Title: Cer 38:2;O2

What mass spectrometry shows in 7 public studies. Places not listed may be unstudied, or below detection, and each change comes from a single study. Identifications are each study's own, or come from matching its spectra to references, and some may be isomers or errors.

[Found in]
- blood plasma (Homo sapiens)	3 studies
- 22Rv1 cells (Homo sapiens)	1 study
- umbilical cord blood plasma (Homo sapiens)	1 study
- cord blood plasma (Homo sapiens)	1 study
- MIA PaCa-2 cells (Homo sapiens)	1 study
- frontal cortex (Homo sapiens)	1 study
- heart (Mus musculus)	1 study

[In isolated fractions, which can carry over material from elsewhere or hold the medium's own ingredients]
- frontal cortex, extracellular vesicles (Homo sapiens)	1 study